Bacillus subtilis yhcB (Uncharacterized protein YhcB)

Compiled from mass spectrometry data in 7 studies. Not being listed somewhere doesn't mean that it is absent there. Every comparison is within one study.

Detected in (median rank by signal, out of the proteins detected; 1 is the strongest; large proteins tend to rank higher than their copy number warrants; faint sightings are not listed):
  spores and germinating cells | no. 160 of 1500 (1 study)
  spores | no. 150 of 1300 (1 study)
  cultured cells | no. 730 of 1700 (4 studies, 460 to 1000)
  pellicle biofilm | no. 1600 of 2500 (1 study)

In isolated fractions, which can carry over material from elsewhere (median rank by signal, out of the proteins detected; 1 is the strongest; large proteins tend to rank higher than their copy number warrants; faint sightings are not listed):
  cultured cells, soluble fraction | no. 280 of 1700 (1 study)

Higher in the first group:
  20 h vs 8 h of biofilm growth — pellicle biofilm of Bacillus subtilis NCIB 3610 — 2.2x (n=3)

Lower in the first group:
  3% ethanol (60 min) vs untreated, in stressosome deletion strain — Bacillus subtilis PY79 cells with clean deletion of rsbRA-rsbS and all other stressosome components — 1.6x (n=3)